**Saccharomyces cerevisiae RNR2 (Ribonucleoside-diphosphate reductase small chain 1)**

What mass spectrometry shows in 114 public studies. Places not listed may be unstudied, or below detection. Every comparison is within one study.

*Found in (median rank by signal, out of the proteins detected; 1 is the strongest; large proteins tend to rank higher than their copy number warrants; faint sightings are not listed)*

cultured cells	no. 270 of 2800 (96 studies, middle half 200 to 350)
colonies	no. 260 of 2500 (1 study)
meiotic cells	no. 440 of 2600 (1 study)
yeast bread (Triticum aestivum with Saccharomyces cerevisiae)	no. 900 of 1400 (1 study)

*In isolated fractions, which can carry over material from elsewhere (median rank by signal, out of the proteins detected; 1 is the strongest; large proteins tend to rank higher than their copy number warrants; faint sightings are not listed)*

cultured cells, cytosol	no. 240 of 2600 (1 study)
cultured cells, soluble fraction	no. 240 of 2200 (4 studies, 160 to 280)
cultured cells, nucleus	no. 320 of 3400 (2 studies, 280 to 360)
cultured cells, insoluble fraction	no. 470 of 3000 (2 studies, 410 to 540)
cultured cells, polysome fraction F2 (disomes)	no. 260 of 920 (1 study)
cultured cells, vacuoles	no. 390 of 1600 (2 studies, 360 to 430)
cultured cells, chromatin	no. 690 of 4300 (2 studies, 690 to 700)
cultured cells, 1,000 g pellet	no. 700 of 3900 (1 study)
cultured cells, 24,000 g pellet	no. 680 of 3400 (1 study)
cultured cells, 12,000 g pellet	no. 750 of 3600 (1 study)
cultured cells, 3,000 g pellet	no. 780 of 3900 (1 study)
cultured cells, mitochondria	no. 750 of 3000 (1 study)
cultured cells, 6,000 g pellet	no. 960 of 4000 (1 study)

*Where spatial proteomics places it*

cytosol (UniProt gives nucleus)	yeast cells

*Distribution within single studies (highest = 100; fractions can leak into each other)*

fractions of cultured cells: whole 100, carbonate-washed membranes 22, crude membranes 17, ER membranes, Rtn1 immunoisolation 13
fractions of cultured cells: cytosol 100, 1,000 g pellet 30, 3,000 g pellet 28, 24,000 g pellet 19, down to 78,000 g pellet 6

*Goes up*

nitrogen limitation (C/N 30) vs carbon limitation — Saccharomyces cerevisiae chemostat cultures at dilution rate 0.2 per hour — 2.4x (n=2)
nitrogen limitation (C/N 50) vs carbon limitation — Saccharomyces cerevisiae chemostat cultures at dilution rate 0.2 per hour — 3.1x (n=2)
nitrogen limitation (C/N 115) vs carbon limitation — Saccharomyces cerevisiae chemostat cultures at dilution rate 0.2 per hour — 2.9x (n=2)
NatB catalytic subunit (naa20) knockout vs wild type, both in synthetic complete medium at 30 °C — BY4741 yeast cells — 1.7x (n=4)
NatA knockout vs wild type, both grown on glycerol — BY4741 yeast cells — 2x (n=3)
Zeocin vs untreated, in wild-type cells — chromatin fraction of alpha-factor G1-arrested Saccharomyces cerevisiae cells — 1.6x (n=3)
Zeocin vs untreated, in wild-type cells — whole-cell extract of alpha-factor G1-arrested Saccharomyces cerevisiae cells — 1.4x (n=3)
Zeocin vs untreated, in arp8 deletion cells — whole-cell extract of alpha-factor G1-arrested Saccharomyces cerevisiae cells — 1.4x (n=3)
Zeocin vs untreated, in nhp6a nhp6b double deletion cells — whole-cell extract of alpha-factor G1-arrested Saccharomyces cerevisiae cells — 1.4x (n=3)
42 °C for 60 min vs 25 °C, Hsf1-depleted Msn2/4-deleted cells — Saccharomyces cerevisiae cells — 2.4x (n=3)
37 °C for 60 min vs 25 °C, Hsf1-depleted Msn2/4-deleted cells — Saccharomyces cerevisiae cells — 2.3x (n=3)
Hsf1 depletion with Msn2/Msn4 deletion vs wild type, at 37 °C for 60 min — Saccharomyces cerevisiae cells — 1.9x (n=3)
42 °C for 30 min vs 25 °C, Hsf1-depleted Msn2/4-deleted cells — Saccharomyces cerevisiae anchor-away strain cells — 1.5x (n=3)
Hsf1 depletion with Msn2/Msn4 deletion vs control strain, at 37 °C for 30 min — Saccharomyces cerevisiae anchor-away strain cells — 1.5x (n=3)
PMR1 deletion vs wild type — Saccharomyces cerevisiae cells grown on synthetic minimal glucose medium for 24 h — 1.4x (n=3)
ethanol vs glucose as carbon source, wild type — Saccharomyces cerevisiae cells — 1.9x (n=4)

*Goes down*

two-compartment scale-down system with glucose gradients vs single well-mixed chemostat — glucose-limited chemostat cultures of Saccharomyces cerevisiae CEN.PK113-7D — 1.8x (n=18)
tryptophan-lacking vs tryptophan-containing medium, both in hydroxyurea — ymr1∆ inp53∆ mutant Saccharomyces cerevisiae cells — 1.5x (n=3)
0.45 mM H2O2 (15 min) vs untreated, monosome fraction — sucrose gradient fractions of formaldehyde-crosslinked cytoplasmic extracts from Saccharomyces cerevisiae BY4741 cells — 1.9x (n=4)
10 mM 3-AT (15 min) vs untreated, monosome fraction — sucrose gradient fractions of formaldehyde-crosslinked cytoplasmic extracts from Saccharomyces cerevisiae BY4741 cells — 2.4x (n=4)
spe1 deletion vs wild type, both under 6 h nitrogen starvation — Saccharomyces cerevisiae BY4741 yeast cells — 1.7x (n=4)
pho81 deletion vs wild type, both under phosphate starvation — Saccharomyces cerevisiae W303-derived yeast cells — 1.8x (n=3)
atg13 pho81 double deletion vs wild type, both under phosphate starvation — Saccharomyces cerevisiae W303-derived yeast cells — 1.6x (n=3)

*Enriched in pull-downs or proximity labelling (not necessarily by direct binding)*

Pex3-TurboID pull-down vs control without TurboID, both with 100 µM biotin for 3 h — streptavidin pull-downs from Saccharomyces cerevisiae cells overexpressing Pex3 under the TEF1 promoter, grown in YPAD with biotin — 6.2x (n=3)
Phb2-FLAG pull-down vs untagged wild-type control, LDS elution — anti-FLAG pull-downs from lysed mitochondria of Saccharomyces cerevisiae — 6.4x (n=3)

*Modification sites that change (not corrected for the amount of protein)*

S15 phosphorylation (P09938): starvation vs exponential growth — Saccharomyces cerevisiae BY4741 cells — 6.4x lower (n=2)
S22 phosphorylation (P09938): 8 days of starvation vs exponential growth, both untreated — Saccharomyces cerevisiae cells grown in SD medium — 7.3x higher (n=3)
S22 phosphorylation (P09938): starvation vs exponential growth — Saccharomyces cerevisiae BY4741 cells — 9.2x higher (n=2)
S24 phosphorylation (P09938): 8 days of starvation vs exponential growth, both untreated — Saccharomyces cerevisiae cells grown in SD medium — quantified only in day 8 untreated (n=3)
S24 phosphorylation (P09938): starvation vs exponential growth — Saccharomyces cerevisiae BY4741 cells — 3.1x higher (n=2)
S374 phosphorylation (P09938): nitrogen starvation vs exponential growth, wild type — Saccharomyces cerevisiae wild-type cells grown in synthetic dextrose complete medium — 1.6x lower (n=6)
T5 phosphorylation (P09938): nitrogen starvation vs exponential growth, wild type — Saccharomyces cerevisiae wild-type cells grown in synthetic dextrose complete medium — 5.7x lower (n=6)